Mus musculus Cell division cycle-associated protein 7 (Cdca7)

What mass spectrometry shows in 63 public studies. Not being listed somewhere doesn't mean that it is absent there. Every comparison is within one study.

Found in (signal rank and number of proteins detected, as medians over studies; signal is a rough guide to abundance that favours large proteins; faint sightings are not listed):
• activated CD4+ T cells [#1200 of 4600 (2 studies, 880 to 1500)]
• induced regulatory T cells [#1700 of 3800 (1 study)]
• E0771 cells [#2500 of 6000 (1 study)]
• blood progenitor cells [#3200 of 8300 (1 study)]
• Hoxb8 progenitor cells [#2500 of 4800 (1 study)]
• anterior presomitic mesoderm [#3300 of 7500 (1 study)]
• retinal progenitor cells [#2700 of 4700 (1 study)]
• immortalized bone marrow-derived macrophages [#2800 of 5100 (1 study)]
• somites [#3400 of 7500 (1 study)]
• posterior presomitic mesoderm [#3500 of 7400 (1 study)]
• thymus [#3700 of 7900 (2 studies, 3700 to 3800)]
• embryo [#3200 of 5700 (1 study)]
• embryonic stem cells [#3100 of 5100 (14 studies, middle half 2900 to 3500)]
• pancreatic epithelial cells [#3200 of 5400 (1 study)]
• preCFU-E bone marrow progenitors [#3000 of 4400 (1 study)]
• head [#3600 of 5800 (1 study)]
• IMG microglial cells [#4200 of 7700 (2 studies, 3300 to 5100)]
• T cells [#3900 of 6100 (1 study)]
• cytotoxic T cells [#3900 of 6000 (1 study)]
• bone marrow inflammatory monocytes [#4100 of 6700 (1 study)]
• gastruloids [#3800 of 5500 (1 study)]
• Ba/F3 cells [#3900 of 5700 (1 study)]
• Th2 cells [#4500 of 7200 (2 studies, 4300 to 4600)]
• activated B cells [#4700 of 7800 (2 studies, 4400 to 4900)]
• J774A.1 cells [#4100 of 5900 (1 study)]
• CD8+ T cells [#4500 of 7100 (3 studies, 3400 to 4900)]
• CD4+ T cells [#4600 of 7400 (3 studies, 4000 to 5200)]
• embryonic fibroblasts [#5000 of 7700 (1 study)]
• spermatogonia [#5100 of 7300 (1 study)]

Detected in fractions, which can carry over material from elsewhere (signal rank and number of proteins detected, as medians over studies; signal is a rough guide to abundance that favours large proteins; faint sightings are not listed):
• embryonic stem cells, nucleus [#1200 of 6700 (1 study)]

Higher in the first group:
• primary B cells from mouse lymph nodes, activated in culture; LPS + IL-4 stimulation vs naive: quantified only in LPS + IL-4 (n=3)
• primary B cells from mouse lymph nodes; activated vs naive: 26x (n=3)
• CD19+ B cells sorted from lymph nodes of adult C57BL/6 mice; LPS and IL-4 (24 h) vs naive: 23x (n=3)
• B cells purified from lymph nodes of adult C57BL/6 mice; anti-CD40 (40 h) vs naive: 3.6x (n=3)
• B cells purified from lymph nodes of adult C57BL/6 mice; anti-CD40 + IL-4 (40 h) vs naive: 14x (n=3)
• B cells purified from lymph nodes of adult C57BL/6 mice; anti-IgM (40 h) vs naive: 14x (n=3)
• B cells purified from lymph nodes of adult C57BL/6 mice; anti-IgM + anti-CD40 (40 h) vs naive: 19x (n=3); this study has 2 more such comparisons
• cytoplasmic fraction of bone marrow cells from INR leukemic mice co-cultured with bone marrow endothelial cells; Compound 27 Elovl1 inhibitor (5 days) vs vehicle: 1.9x (n=3)
• mouse C3H10T1/2 cells; Acly shRNA knockdown vs control: 10x (n=3)
• primary CD4+ T cells from mice transduced with an empty vector; CD3/CD28 activation for 24 h vs non-stimulated, empty vector: 1.8x (n=4)
• primary CD4+ T cells from mice transduced with an empty vector; CD3/CD28 activation for 48 h vs non-stimulated, empty vector: 1.9x (n=4)
• activated OT-1 CD8 T cells expanded in culture from mouse lymph nodes, fixed and sorted by cell cycle phase; late G1 (high phospho-Rb) vs G0/early G1 (low phospho-Rb): 2.2x (n=3)
• mouse embryonic fibroblasts and early iPSC colonies during reprogramming with Yamanaka factors; CYLD-deficient vs wild-type, day 4 of reprogramming: quantified only in KO day 4 (n=3)
• mouse embryonic stem cells (E14TG2a) differentiated towards epiblast-like cells; 24 h of epiblast-like cell induction vs untreated: 2.6x (n=4)
• mouse E14Tg2a embryonic stem cells; CHIR99021 only (PD0325901 withdrawn) for 1 day vs 2iL: 2x (n=3)
• female 1.8 XX mouse embryonic stem cells; XO vs XX wild type: 1.5x (n=6)
• mouse embryonic stem cell-derived gastruloids; 120 h vs 0 h: 2.1x (n=3)

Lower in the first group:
• splenic follicular B cells from mice, sorted and activated in culture with anti-IgM and IL-4 for 24 h; Myc knockout vs control: 2.3x (n=3)
• splenic CD23+ B cells from mice, purified and stimulated in vitro; TLR9 ligand added vs none, in wild-type B cells stimulated with anti-IgM and anti-CD40: 1.4x (n=4)
• splenic CD23+ B cells from mice, purified and stimulated in vitro; TLR9 ligand added vs none, in Rock1 knockout B cells stimulated with anti-IgM and anti-CD40: 1.5x (n=4)
• subcellular fractions of mouse Ba/F3 cells expressing FLT3-ITD in the juxtamembrane domain; midostaurin (100 nM, 24 h) vs untreated: 3.4x (n=4)
• in vitro activated cytotoxic T lymphocytes from mouse, maintained in IL-2; cycloheximide vs none, during 4.5 h anti-CD3 restimulation, wild type: 4.5x (n=4)
• in vitro activated cytotoxic T lymphocytes from mouse, maintained in IL-2; cycloheximide vs none, during 4.5 h anti-CD3 restimulation, Usp30 knockout: 4.7x (n=4)
• mouse embryonic fibroblasts with wild-type eIF2α (S/S); 200 nM halofuginone (5 h) vs untreated, in eIF2α S/S cells: 2.3x (n=2)
• mouse embryonic fibroblasts with non-phosphorylatable eIF2α (S51A, A/A); 200 nM halofuginone (5 h) vs untreated, in eIF2α A/A cells: 1.8x (n=2)
• chromatin purified by SPACE from 46C mouse embryonic stem cells; 2i + LIF medium vs serum + LIF medium: 1.7x (n=2)
• mouse E14 embryonic stem cells; mTOR inhibitor (48 h) vs untreated: 1.6x (n=3)
• mouse EPP2 pancreatic cancer cells with doxycycline-induced Cas9; Ctu1 knockout vs control, both with 50 nM rapamycin: 2.5x (n=5)
• mouse EPP2 pancreatic cancer cells with doxycycline-induced Cas9; Elp3 knockout vs control, both with 50 nM rapamycin: 2.4x (n=5)
• mouse EPP2 pancreatic cancer cells with doxycycline-induced Cas9; 50 nM rapamycin (40 h) vs DMSO in Ctu1 knockout cells: 2.1x (n=5)
• mouse EPP2 pancreatic cancer cells with doxycycline-induced Cas9; 50 nM rapamycin (40 h) vs DMSO in Elp3 knockout cells: 2x (n=5)
• mouse Hepa1-6 hepatoma cells; 6-AN/Cys@ZIF-8 (24 h) vs untreated: 2.1x (n=4)
• neutrophils differentiated from mouse Hoxb8 cells for 4 days vs mouse Hoxb8 cell-derived progenitors, before differentiation; day 4 neutrophils vs day 0 progenitors, control cells: quantified only in d0 control (n=3)
• immortalized adult-derived mouse microglial (IMG) cells; LPS (24 h) vs untreated, in wild type cells: 2x (n=3)
• immortalized adult-derived mouse microglial (IMG) cells; interleukin-4 (24 h) vs untreated, in Kdm5b knockout cells: 1.8x (n=3)
• immortalized adult-derived mouse microglial (IMG) cells; LPS (24 h) vs untreated, in Kdm5b knockout cells: 1.8x (n=3)
• J774.2 mouse macrophage cells; Mycobacterium tuberculosis infection (MOI 5, 24 h) vs uninfected: 2.1x (n=3)
• splenic B cells from adult C57BL/6J mice; fluvastatin pre-treatment vs none, both LPS + IL-4 in normal medium: 1.5x (n=4)

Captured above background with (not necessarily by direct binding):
• mitotic lysate pellet of metaphase-arrested mouse E14Tg2a embryonic stem cells; flow-sorted mitotic chromosomes vs mitotic lysate pellet: 4.7x (n=3)
• streptavidin pull-downs after antibody-targeted ProtA-Turbo biotinylation in mouse embryonic stem cells; H3K9me3-targeted ProtA-Turbo vs IgG-targeted control, in Suv39h wild-type cells: 2x (n=2)
• streptavidin pull-downs of biotinylated proteins from S-phase synchronized mouse NIH3T3 cells; POLE3-TurboID pull-down vs control: quantified only in POLE3 (n=2)

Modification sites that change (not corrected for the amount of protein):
• S154 phosphorylation (Q9D0M2): mouse embryonic stem cells grown in SILAC medium; etoposide (0.5 µM, 4 h) vs untreated: 8.6x lower (n=2)
• S197 phosphorylation (Q9D0M2): mouse embryonic stem cells grown in SILAC medium; etoposide (0.5 µM, 4 h) vs untreated: 3.3x lower (n=2)
• S225 phosphorylation (Q9D0M2): ULK1/ULK2 double knockout mouse embryonic fibroblasts; HBSS starvation (1 h) vs fed DMEM, in ULK1-re-expressing cells: 3.5x lower (n=5)
• S225 phosphorylation (Q9D0M2): mouse embryonic stem cells grown in SILAC medium; etoposide (0.5 µM, 4 h) vs untreated: 3.1x lower (n=2)
• T203 phosphorylation (Q9D0M2): mouse embryonic stem cells grown in SILAC medium; etoposide (0.5 µM, 4 h) vs untreated: 1.8x lower (n=2)